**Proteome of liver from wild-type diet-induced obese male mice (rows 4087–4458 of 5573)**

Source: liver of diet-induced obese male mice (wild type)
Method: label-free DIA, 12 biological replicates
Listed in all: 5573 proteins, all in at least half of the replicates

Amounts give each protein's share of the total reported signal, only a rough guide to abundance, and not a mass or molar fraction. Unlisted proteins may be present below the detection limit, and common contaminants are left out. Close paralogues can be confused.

rank	gene_name	protein_name	abundance (ppm)	found_in
4087	Ythdc1	YTH domain-containing protein 1	11	10/12
4088	R3hdm1	R3H domain-containing 1	11	11/12
4089	Csk	Tyrosine-protein kinase CSK	11	11/12
4090	Rac2	Ras-related C3 botulinum toxin substrate 2	11	12/12
4091	Pelp1	Proline-, glutamic acid- and leucine-rich protein 1	11	9/12
4092	Narf	Nuclear prelamin A recognition factor	11	10/12
4093	Stk25	Serine/threonine-protein kinase 25	11	11/12
4094	Nt5dc1	5'-nucleotidase domain-containing protein 1	11	7/12
4095	Vma22	Vacuolar ATPase assembly protein VMA22	11	8/12
4096	Coq8b	Atypical kinase COQ8B, mitochondrial	11	9/12
4097	Homer2	Homer protein homolog 2	11	12/12
4098	Usp25	Ubiquitin carboxyl-terminal hydrolase 25	11	10/12
4099	Actl6b	Actin-like protein 6B	11	8/12
4100	Kcmf1	E3 ubiquitin-protein ligase KCMF1	11	12/12
4101	Slc4a1ap	Isoform of E9PX68, FHA domain-containing protein	11	12/12
4102	Vps26c	Vacuolar protein sorting-associated protein 26C	11	11/12
4103	Hspa14	Heat shock 70 kDa protein 14	11	8/12
4104	Kalrn	Kalirin	11	9/12
4105	Smap1	Stromal membrane-associated protein 1	10	12/12
4106	Uri1	Unconventional prefoldin RPB5 interactor	10	11/12
4107	Gmfb	Glia maturation factor beta	10	12/12
4108	Cox17	Cytochrome c oxidase copper chaperone	10	12/12
4109	Khnyn	Protein KHNYN	10	7/12
4110	Rad50	DNA repair protein RAD50	10	9/12
4111	Map3k20	Mitogen-activated protein kinase kinase kinase 20	10	11/12
4112	Trir	Telomerase RNA component interacting RNase	10	8/12
4113	Khdrbs3	KH domain-containing, RNA-binding, signal transduction-associated protein 3	10	11/12
4114	Tmem43	Transmembrane protein 43	10	11/12
4115	Nucks1	Nuclear ubiquitous casein and cyclin-dependent kinase substrate 1	10	10/12
4116	Homer1	Homer protein homolog 1	10	10/12
4117	Mrpl54	Large ribosomal subunit protein mL54	10	9/12
4118	Hdac6	Protein deacetylase HDAC6	10	11/12
4119	Ppp1r12c	Protein phosphatase 1 regulatory subunit 12C	10	12/12
4120	Vps16	Vacuolar protein sorting-associated protein 16 homolog	10	9/12
4121	Glyr1	Isoform of Q922P9, Glyoxylate reductase 1 homolog	10	11/12
4122	Ddx39a	ATP-dependent RNA helicase DDX39A	10	10/12
4123	Gng2	Guanine nucleotide-binding protein G(I)/G(S)/G(O) subunit gamma-2	10	6/12
4124	Mepce	7SK snRNA methylphosphate capping enzyme	10	11/12
4125	Htatsf1	17S U2 SnRNP complex component HTATSF1	10	11/12
4126	Fmc1	Protein FMC1 homolog	10	6/12
4127	Polr2m	DNA-directed RNA polymerase II subunit GRINL1A	10	10/12
4128	Abhd10	Palmitoyl-protein thioesterase ABHD10, mitochondrial	10	9/12
4129	Mms19	MMS19 nucleotide excision repair protein homolog	10	9/12
4130	Hexim1	Protein HEXIM1	10	12/12
4131	Als2cl	Isoform of Q60I26, VPS9 domain-containing protein	10	9/12
4132	Klhl25	Kelch-like protein 25	10	7/12
4133	Dctn4	Dynactin subunit 4	10	7/12
4134	Chid1	Chitinase domain-containing protein 1	10	10/12
4135	Afm	Afamin	10	12/12
4136	Ptpra	Receptor-type tyrosine-protein phosphatase alpha	10	10/12
4137	Gtpbp1	GTP-binding protein 1	10	9/12
4138	Tsc22d3	TSC22 domain family protein 3	10	8/12
4139	Arid1a	AT-rich interactive domain-containing protein 1A	10	11/12
4140	Nfix	Nuclear factor 1 X-type	10	10/12
4141	Alas2	5-aminolevulinate synthase, erythroid-specific, mitochondrial	10	7/12
4142	Col6a5	Collagen alpha-5(VI) chain	10	11/12
4143	Pop7	Ribonuclease P protein subunit p20	10	8/12
4144	Sptlc1	Serine palmitoyltransferase 1	10	6/12
4145	Raly	RNA-binding protein Raly	10	8/12
4146	Mapre1	Microtubule-associated protein RP/EB family member 1	10	12/12
4147	B4gat1	Beta-1,4-glucuronyltransferase 1	10	8/12
4148	Bpnt2	Golgi-resident adenosine 3',5'-bisphosphate 3'-phosphatase	10	11/12
4149	Ncbp1	Nuclear cap-binding protein subunit 1	10	10/12
4150	Ncam1	Neural cell adhesion molecule 1	10	7/12
4151	Impact	Protein IMPACT	10	9/12
4152	Hemk2	Methyltransferase HEMK2	10	8/12
4153	Maea	E3 ubiquitin-protein transferase MAEA	10	10/12
4154	Gatm	Glycine amidinotransferase, mitochondrial	10	7/12
4155	Wdr81	WD repeat-containing protein 81	10	9/12
4156	Cdipt	CDP-diacylglycerol--inositol 3-phosphatidyltransferase	10	8/12
4157	Csnk2a2	Casein kinase II subunit alpha'	10	10/12
4158	Gpc4	Glypican-4	10	8/12
4159	Cdk6	Cyclin-dependent kinase 6	10	7/12
4160	Myl1	Myosin light chain 1/3, skeletal muscle isoform	10	8/12
4161	Camsap2	Calmodulin-regulated spectrin-associated protein 2	10	11/12
4162	Bfar	Bifunctional apoptosis regulator	10	9/12
4163	Aqp4	Aquaporin-4	10	9/12
4164	Mid1ip1	Mid1-interacting protein 1	10	10/12
4165	Mknk1	MAP kinase-interacting serine/threonine-protein kinase 1	10	11/12
4166	F13b	Coagulation factor XIII B chain	10	9/12
4167	Cep131	Centrosomal protein of 131 kDa	10	10/12
4168	Plekho2	Pleckstrin homology domain-containing family O member 2	10	11/12
4169	Tgoln1	Trans-Golgi network integral membrane protein 1	10	9/12
4170	Ttc19	Tetratricopeptide repeat protein 19, mitochondrial	10	7/12
4171	Commd7	COMM domain-containing protein 7	10	9/12
4172	Lipc	Hepatic triacylglycerol lipase	10	10/12
4173	Chpt1	Cholinephosphotransferase 1	10	6/12
4174	Esrp2	Epithelial splicing regulatory protein 2	10	9/12
4175	Ppp1r12b	Isoform of Q8BG95, Protein phosphatase 1 regulatory subunit	10	9/12
4176	Fyb1	FYN-binding protein 1	10	12/12
4177	Cd44	CD44 antigen	10	9/12
4178	Clasp1	CLIP-associating protein 1	10	12/12
4179	Serpina11	Isoform of Q8CIE0, SERPIN domain-containing protein	10	11/12
4180	Engase	Cytosolic endo-beta-N-acetylglucosaminidase	10	6/12
4181	Scrib	Protein scribble homolog	10	8/12
4182	Prmt1	Protein arginine N-methyltransferase 1	10	9/12
4183	Tfrc	Transferrin receptor protein 1	9.9	9/12
4184	Pak1ip1	p21-activated protein kinase-interacting protein 1	9.9	6/12
4185	Habp4	Intracellular hyaluronan-binding protein 4	9.9	11/12
4186	Mkln1	Muskelin	9.9	10/12
4187	Snrpf	Small nuclear ribonucleoprotein F	9.9	9/12
4188	S100a11	Protein S100-A11	9.9	10/12
4189	Fndc3b	Fibronectin type III domain-containing protein 3B	9.9	10/12
4190	Sf3b4	Splicing factor 3B subunit 4	9.9	12/12
4191	Sdsl	Serine dehydratase-like	9.9	9/12
4192	Stx2	Syntaxin-2	9.9	10/12
4193	Nectin2	Nectin-2	9.9	9/12
4194	Mcm4	DNA replication licensing factor MCM4	9.9	6/12
4195	Abi1	Abl interactor 1	9.9	9/12
4196	Vps41	Vacuolar protein sorting-associated protein 41 homolog	9.8	8/12
4197	Rpusd4	Pseudouridylate synthase RPUSD4, mitochondrial	9.8	9/12
4198	Nup214	Nuclear pore complex protein Nup214	9.8	10/12
4199	Gnb4	Guanine nucleotide-binding protein subunit beta-4	9.8	9/12
4200	Rrp1	Ribosomal RNA processing protein 1 homolog A	9.8	10/12
4201	Samd4b	Protein Smaug homolog 2	9.8	9/12
4202	Cd300ld3	CMRF35-like molecule 3	9.8	10/12
4203	Irak4	Interleukin-1 receptor-associated kinase 4	9.8	6/12
4204	Tppp	Tubulin polymerization-promoting protein	9.8	9/12
4205	Elovl1	Very long chain fatty acid elongase 1	9.8	9/12
4206	Ubr5	E3 ubiquitin-protein ligase UBR5	9.8	9/12
4207	Trip10	Cdc42-interacting protein 4	9.8	9/12
4208	Zbtb16	Zinc finger and BTB domain-containing 16	9.7	11/12
4209	Naa16	N-alpha-acetyltransferase 16, NatA auxiliary subunit	9.7	12/12
4210	Asah2	Neutral ceramidase	9.7	7/12
4211	Ints4	Integrator complex subunit 4	9.7	11/12
4212	Ptdss1	Phosphatidylserine synthase 1	9.7	11/12
4213	Dnajb9	DnaJ homolog subfamily B member 9	9.7	9/12
4214	Tmem259	Membralin	9.7	9/12
4215	Med23	Mediator of RNA polymerase II transcription subunit 23	9.7	10/12
4216	Tex10	Testis-expressed protein 10	9.7	9/12
4217	Erlin1	Erlin-1	9.7	11/12
4218	Hbq1b	GLOBIN domain-containing protein	9.7	12/12
4219	Borcs5	BLOC-1-related complex subunit 5	9.7	11/12
4220	Itgb5	Integrin beta-5	9.7	12/12
4221	Phgdh	D-3-phosphoglycerate dehydrogenase	9.7	9/12
4222	Ttc9c	Tetratricopeptide repeat protein 9C	9.7	9/12
4223	Etnk2	Ethanolamine kinase 2	9.7	9/12
4224	Hdac3	Histone deacetylase 3	9.7	8/12
4225	Sting1	Stimulator of interferon genes protein	9.7	6/12
4226	Mapk3	Mitogen-activated protein kinase 3	9.6	9/12
4227	Mark3	Isoform of Q03141, Non-specific serine/threonine protein kinase	9.6	12/12
4228	Ccnt2	Cyclin-T2	9.6	11/12
4229	Ddx18	ATP-dependent RNA helicase DDX18	9.6	10/12
4230	Wdr33	pre-mRNA 3' end processing protein WDR33	9.6	9/12
4231	Srsf2	Serine/arginine-rich splicing factor 2	9.6	9/12
4232	Ctdsp1	Carboxy-terminal domain RNA polymerase II polypeptide A small phosphatase 1	9.6	6/12
4233	Cnot2	CCR4-NOT transcription complex subunit 2	9.6	10/12
4234	MGI:1924672	Glutaredoxin-like protein C5orf63 homolog	9.6	10/12
4235	Mapt	Isoform of P10637, Microtubule-associated protein	9.6	12/12
4236	Dguok	Deoxyguanosine kinase, mitochondrial	9.6	7/12
4237	Sh3gl1	Endophilin-A2	9.6	9/12
4238	Twf2	Twinfilin-2	9.6	8/12
4239	Abraxas2	BRISC complex subunit Abraxas 2	9.5	11/12
4240	Polr2c	DNA-directed RNA polymerase II subunit RPB3	9.5	9/12
4241	Hpn	Serine protease hepsin	9.5	9/12
4242	Ddx23	RNA helicase	9.5	11/12
4243	Wwox	WW domain-containing oxidoreductase	9.5	8/12
4244	Ncor2	Nuclear receptor corepressor 2	9.5	12/12
4245	Pacs1	Phosphofurin acidic cluster sorting protein 1	9.5	10/12
4246	Gcgr	Glucagon receptor	9.5	11/12
4247	Phc2	Polyhomeotic-like protein 2	9.5	7/12
4248	Zyg11b	Protein zyg-11 homolog B	9.5	8/12
4249	Arhgap23	Rho GTPase-activating protein 23	9.4	8/12
4250	Gimap8	GTPase IMAP family member 8	9.4	11/12
4251	Msrb3	Methionine-R-sulfoxide reductase B3, mitochondrial	9.4	12/12
4252	Mast3	Microtubule-associated serine/threonine-protein kinase 3	9.4	12/12
4253	Glipr2	Golgi-associated plant pathogenesis-related protein 1	9.4	8/12
4254	Cdk18	Cyclin-dependent kinase 18	9.4	10/12
4255	Rap1gds1	Rap1 GTPase-GDP dissociation stimulator 1	9.4	11/12
4256	Afg1l	AFG1-like ATPase	9.4	9/12
4257	Selenof	Selenoprotein F	9.4	11/12
4258	Cog5	Conserved oligomeric Golgi complex subunit 5	9.4	11/12
4259	Cnnm2	Metal transporter CNNM2	9.4	10/12
4260	Tmed2	Isoform of Q9R0Q3, GOLD domain-containing protein	9.3	9/12
4261	Mocs2	Molybdopterin synthase catalytic subunit	9.3	6/12
4262	Arhgap35	Rho GTPase-activating protein 35	9.3	12/12
4263	Slc30a10	Calcium/manganese antiporter SLC30A10	9.3	9/12
4264	Fgd4	FYVE, RhoGEF and PH domain-containing protein 4	9.3	11/12
4265	Abca1	Phospholipid-transporting ATPase ABCA1	9.3	10/12
4266	Wdr55	WD repeat-containing protein 55	9.3	11/12
4267	Gdap2	Ganglioside-induced differentiation-associated protein 2	9.3	7/12
4268	Enpp3	Ectonucleotide pyrophosphatase/phosphodiesterase family member 3	9.3	12/12
4269	Cd163	Scavenger receptor cysteine-rich type 1 protein M130	9.2	11/12
4270	Pdlim4	PDZ and LIM domain protein 4	9.2	12/12
4271	Ints1	Integrator complex subunit 1	9.2	9/12
4272	Mrpl40	Large ribosomal subunit protein mL40	9.2	7/12
4273	Gtpbp4	GTP-binding protein 4	9.2	10/12
4274	Kdelr2	ER lumen protein-retaining receptor 2	9.2	9/12
4275	Ctnna2	Catenin alpha-2	9.2	6/12
4276	Hspa1l	Heat shock 70 kDa protein 1-like	9.2	10/12
4277	Abhd4	(Lyso)-N-acylphosphatidylethanolamine lipase	9.2	8/12
4278	Uhrf1bp1	Chorein_N domain-containing protein	9.2	12/12
4279	Aamp	WD_REPEATS_REGION domain-containing protein	9.2	11/12
4280	Dph1	2-(3-amino-3-carboxypropyl)histidine synthase subunit 1	9.2	8/12
4281	Ap1s1	AP-1 complex subunit sigma-1A	9.2	6/12
4282	Rmdn1	Regulator of microtubule dynamics protein 1	9.2	12/12
4283	Setd7	Histone-lysine N-methyltransferase SETD7	9.2	11/12
4284	Ppp2r2d	Serine/threonine-protein phosphatase 2A 55 kDa regulatory subunit B delta isoform	9.1	9/12
4285	Lsm7	U6 snRNA-associated Sm-like protein LSm7	9.1	8/12
4286	Clic6	Chloride intracellular channel protein 6	9.1	6/12
4287	Bri3bp	BRI3-binding protein	9.1	9/12
4288	Prpf39	Pre-mRNA-processing factor 39	9.1	8/12
4289	Ikbkg	NF-kappa-B essential modulator	9.1	8/12
4290	Cep97	Centrosomal protein of 97 kDa	9.1	8/12
4291	Atp8b1	Phospholipid-transporting ATPase IC	9.1	6/12
4292	Gpatch2	G patch domain-containing protein 2	9.1	8/12
4293	Ncoa5	Nuclear receptor coactivator 5	9.1	10/12
4294	Pcm1	Pericentriolar material 1 protein	9.1	10/12
4295	Hikeshi	Protein Hikeshi	9.1	7/12
4296	Ppbp	SCY domain-containing protein	9.1	11/12
4297	Gemin4	Gem (Nuclear organelle) associated protein 4	9.1	8/12
4298	Capn7	Calpain-7	9.1	10/12
4299	Tmem126b	Complex I assembly factor TMEM126B, mitochondrial	9.1	8/12
4300	Dnajc28	DnaJ homolog subfamily C member 28	9.1	7/12
4301	Dock7	Dedicator of cytokinesis protein 7	9.1	9/12
4302	Ube2q1	Ubiquitin-conjugating enzyme E2 Q1	9	9/12
4303	Dnajc8	DnaJ homolog subfamily C member 8	9	9/12
4304	Srbd1	S1 RNA-binding domain-containing protein 1	9	8/12
4305	Acsl3	Fatty acid CoA ligase Acsl3	9	10/12
4306	Stk3	Serine/threonine-protein kinase 3	9	10/12
4307	Rcor1	REST corepressor 1	9	6/12
4308	Arhgef10l	Rho guanine nucleotide exchange factor 10-like protein	9	9/12
4309	Atg2b	Autophagy-related protein 2 homolog B	9	11/12
4310	Hs1bp3	HCLS1-binding protein 3	9	11/12
4311	Ntm	Neurotrimin	9	10/12
4312	Eif4e2	Eukaryotic translation initiation factor 4E type 2	9	8/12
4313	Itgal	Integrin alpha-L	9	9/12
4314	Mrps26	Small ribosomal subunit protein mS26	9	7/12
4315	Smpd1	Sphingomyelin phosphodiesterase	9	9/12
4316	Fam107b	Protein FAM107B	9	12/12
4317	Atg14	Beclin 1-associated autophagy-related key regulator	8.9	6/12
4318	Ddx10	Probable ATP-dependent RNA helicase DDX10	8.9	10/12
4319	Plin5	Perilipin-5	8.9	12/12
4320	Mien1	Migration and invasion enhancer 1	8.9	9/12
4321	Gga2	ADP-ribosylation factor-binding protein GGA2	8.9	9/12
4322	Lemd3	Inner nuclear membrane protein Man1	8.9	10/12
4323	Nudcd3	NudC domain-containing protein 3	8.9	10/12
4324	Gba2	Non-lysosomal glucosylceramidase	8.9	10/12
4325	Polb	DNA polymerase beta	8.9	8/12
4326	Degs1	Sphingolipid delta(4)-desaturase DES1	8.9	6/12
4327	Mfge8	Lactadherin	8.9	7/12
4328	Lmtk2	Serine/threonine-protein kinase LMTK2	8.9	11/12
4329	Naa25	N-alpha-acetyltransferase 25, NatB auxiliary subunit	8.9	10/12
4330	Fig4	Polyphosphoinositide phosphatase	8.8	10/12
4331	Dcun1d2	DCN1-like protein 2	8.8	11/12
4332	Rdh13	Retinol dehydrogenase 13	8.8	10/12
4333	Vps13a	Intermembrane lipid transfer protein VPS13A	8.8	9/12
4334	Toe1	Target of EGR1 protein 1	8.8	9/12
4335	Ddx24	ATP-dependent RNA helicase DDX24	8.8	6/12
4336	Pcolce	Procollagen C-endopeptidase enhancer 1	8.8	6/12
4337	Chn2	Isoform of Q80XD1, Chimaerin	8.8	9/12
4338	Ctdp1	RNA polymerase II subunit A C-terminal domain phosphatase	8.8	11/12
4339	Ankle2	Ankyrin repeat and LEM domain-containing protein 2	8.8	11/12
4340	Wac	WW domain-containing adapter protein with coiled-coil	8.8	7/12
4341	Tbl3	Transducin beta-like protein 3	8.8	8/12
4342	Armc10	Armadillo repeat-containing protein 10	8.8	12/12
4343	Cux1	Homeobox protein cut-like 1	8.8	11/12
4344	Cnot4	CCR4-NOT transcription complex subunit 4	8.7	10/12
4345	Itga8	Integrin alpha-8	8.7	8/12
4346	Ptprf	Receptor-type tyrosine-protein phosphatase F	8.7	10/12
4347	Itfg1	T-cell immunomodulatory protein	8.7	9/12
4348	Atp7b	Copper-transporting ATPase 2	8.7	9/12
4349	Shank3	SH3 and multiple ankyrin repeat domains protein 3	8.7	11/12
4350	C5	Complement C5	8.7	11/12
4351	Tdrp	Testis development-related protein	8.6	12/12
4352	Trappc2	Trafficking protein particle complex subunit 2	8.6	7/12
4353	Ercc2	General transcription and DNA repair factor IIH helicase subunit XPD	8.6	8/12
4354	Hmgcr	3-hydroxy-3-methylglutaryl-coenzyme A reductase	8.6	8/12
4355	Tp53rkb	EKC/KEOPS complex subunit Tp53rkb	8.6	7/12
4356	Irf2bp2	Interferon regulatory factor 2-binding protein 2	8.6	12/12
4357	Trappc6b	Trafficking protein particle complex subunit 6B	8.6	9/12
4358	Nr3c1	Glucocorticoid receptor	8.6	12/12
4359	Arhgef18	Rho guanine nucleotide exchange factor 18	8.6	8/12
4360	Sumf2	Inactive C-alpha-formylglycine-generating enzyme 2	8.6	6/12
4361	Stx5	Syntaxin-5	8.6	11/12
4362	Kctd12	BTB/POZ domain-containing protein KCTD12	8.6	9/12
4363	Shank2	Isoform of Q80Z38, SH3 and multiple ankyrin repeat domains protein 2	8.6	7/12
4364	Nol11	Nucleolar protein 11	8.6	9/12
4365	Pum2	Pumilio homolog 2	8.6	10/12
4366	Mtmr9	Myotubularin-related protein 9	8.6	7/12
4367	Vps53	Vacuolar protein sorting-associated protein 53 homolog	8.6	9/12
4368	Ggt5	Glutathione hydrolase 5 proenzyme	8.6	10/12
4369	N4bp2l1	NEDD4-binding protein 2-like 1	8.5	9/12
4370	Coro2b	Coronin-2B	8.5	10/12
4371	Herc1	HECT and RLD domain-containing E3 ubiquitin protein ligase family member 1	8.5	10/12
4372	Tacc2	Isoform of Q9JJG0, TACC_C domain-containing protein	8.5	12/12
4373	Trrap	Isoform of Q80YV3, Transformation/transcription domain-associated protein	8.5	11/12
4374	Tsr1	Pre-rRNA-processing protein TSR1 homolog	8.5	6/12
4375	Mcm6	DNA replication licensing factor MCM6	8.5	8/12
4376	Peak1	Inactive tyrosine-protein kinase PEAK1	8.5	12/12
4377	Trim32	E3 ubiquitin-protein ligase TRIM32	8.5	9/12
4378	Sult5a1	Sulfotransferase	8.5	10/12
4379	Meak7	MTOR-associated protein MEAK7	8.5	8/12
4380	Gulp1	PTB domain-containing engulfment adapter protein 1	8.5	6/12
4381	Ap4m1	AP-4 complex subunit mu-1	8.5	9/12
4382	Akap8	A-kinase anchor protein 8	8.5	11/12
4383	Rpp40	Ribonuclease P protein subunit p40	8.5	6/12
4384	Slc6a12	Isoform of P31651, Transporter	8.5	7/12
4385	Plekhf2	Pleckstrin homology domain-containing family F member 2	8.5	7/12
4386	Ttn	Isoform of A2ASS6, Titin	8.5	7/12
4387	Mtmr6	Phosphatidylinositol-3,5-bisphosphate 3-phosphatase MTMR6	8.5	11/12
4388	Srgap3	SLIT-ROBO Rho GTPase-activating protein 3	8.4	7/12
4389	Pgpep1	Pyroglutamyl-peptidase 1	8.4	6/12
4390	Trappc5	Trafficking protein particle complex subunit 5	8.4	7/12
4391	Zpr1	Zinc finger protein ZPR1	8.4	11/12
4392	Ghr	Growth hormone receptor	8.4	10/12
4393	Arih2	E3 ubiquitin-protein ligase ARIH2	8.4	7/12
4394	Ccdc9	Isoform of Q8VC31, Coiled-coil domain-containing protein 9	8.4	11/12
4395	Itgb2	Integrin beta-2	8.4	12/12
4396	Tmlhe	Trimethyllysine dioxygenase, mitochondrial	8.4	6/12
4397	Asap2	Arf-GAP with SH3 domain, ANK repeat and PH domain-containing protein 2	8.4	12/12
4398	Ptar1	Protein prenyltransferase alpha subunit repeat-containing 1	8.3	9/12
4399	Eogt	EGF domain-specific O-linked N-acetylglucosamine transferase	8.3	8/12
4400	Ndufaf6	NADH dehydrogenase (ubiquinone) complex I, assembly factor 6	8.3	9/12
4401	Map3k5	Mitogen-activated protein kinase kinase kinase 5	8.3	9/12
4402	Ralbp1	RalA-binding protein 1	8.3	10/12
4403	Mob2	MOB kinase activator 2	8.3	9/12
4404	Pnpla7	Patatin-like phospholipase domain-containing protein 7	8.3	8/12
4405	Eif4g3	Isoform of Q80XI3, Eukaryotic translation initiation factor 4 gamma 3	8.3	12/12
4406	Prmt5	Isoform of Q8CIG8, Protein arginine N-methyltransferase 5	8.3	9/12
4407	Ndc1	Nucleoporin NDC1	8.3	9/12
4408	Ifih1	Interferon-induced helicase C domain-containing protein 1	8.3	10/12
4409	Dennd1a	DENN domain-containing protein 1A	8.3	8/12
4410	Igkv19-93	Ig-like domain-containing protein	8.3	10/12
4411	Pip5k1c	Isoform of O70161, PIPK domain-containing protein	8.3	11/12
4412	Mycbp	c-Myc-binding protein	8.3	9/12
4413	Stx7	Isoform of O70439, t-SNARE coiled-coil homology domain-containing protein	8.2	12/12
4414	Pgm2l1	Glucose 1,6-bisphosphate synthase	8.2	7/12
4415	Bcas3	BCAS3 microtubule associated cell migration factor	8.2	9/12
4416	Inpp5d	Phosphatidylinositol 3,4,5-trisphosphate 5-phosphatase 1	8.2	10/12
4417	Cpne2	Copine-2	8.2	9/12
4418	Prkca	Isoform of P20444, Protein kinase C	8.2	12/12
4419	Gtf2f1	General transcription factor IIF subunit 1	8.2	8/12
4420	Pkn2	Serine/threonine-protein kinase N2	8.2	7/12
4421	Xpo4	Exportin-4	8.2	9/12
4422	Mfap1a/Mfap1b	Microfibrillar-associated protein 1A	8.2	10/12
4423	Alkbh5	RNA demethylase ALKBH5	8.2	6/12
4424	Bin2	Bridging integrator 2	8.2	12/12
4425	Elp5	Elongator complex protein 5	8.2	11/12
4426	Stxbp2	Syntaxin-binding protein 2	8.1	6/12
4427	Ero1b	ERO1-like protein beta	8.1	11/12
4428	Stard7	StAR-related lipid transfer protein 7, mitochondrial	8.1	10/12
4429	Cacna2d1	Voltage-dependent calcium channel subunit alpha-2/delta-1	8.1	9/12
4430	Hip1	Huntingtin-interacting protein 1	8.1	12/12
4431	Rapgef4	Rap guanine nucleotide exchange factor 4	8.1	9/12
4432	Arap3	Arf-GAP with Rho-GAP domain, ANK repeat and PH domain-containing protein 3	8.1	9/12
4433	Lyn	Tyrosine-protein kinase Lyn	8.1	11/12
4434	Map7d1	MAP7 domain-containing protein 1	8.1	12/12
4435	Ints12	Integrator complex subunit 12	8.1	7/12
4436	Sun2	SUN domain-containing protein 2	8.1	11/12
4437	Prune1	Exopolyphosphatase PRUNE1	8.1	12/12
4438	Serpina10	Protein Z-dependent protease inhibitor	8.1	9/12
4439	Pank1	Pantothenate kinase 1	8.1	7/12
4440	Rpa1	Replication protein A 70 kDa DNA-binding subunit	8	10/12
4441	Dysf	Dysferlin	8	10/12
4442	Hsdl1	Inactive hydroxysteroid dehydrogenase-like protein 1	8	10/12
4443	Strn4	Striatin-4	8	11/12
4444	B3glct	Beta-1,3-glucosyltransferase	8	10/12
4445	Vtn	Vitronectin	8	6/12
4446	Als2	Alsin	8	10/12
4447	Them4	Acyl-coenzyme A thioesterase THEM4	8	6/12
4448	Nectin1	Nectin-1	8	11/12
4449	Ssu72	RNA polymerase II subunit A C-terminal domain phosphatase SSU72	8	10/12
4450	Zc3hc1	Zinc finger C3HC-type protein 1	8	8/12
4451	Bsn	Protein bassoon	8	6/12
4452	Nckipsd	NCK-interacting protein with SH3 domain	8	7/12
4453	Lamc1	Laminin subunit gamma-1	7.9	12/12
4454	Grk2	Beta-adrenergic receptor kinase 1	7.9	10/12
4455	Dvl3	Segment polarity protein dishevelled homolog DVL-3	7.9	9/12
4456	Tns3	Tensin-3	7.9	9/12
4457	Rhag	Ammonium transporter Rh type A	7.9	8/12
4458	Naaa	N-acylethanolamine-hydrolyzing acid amidase	7.9	7/12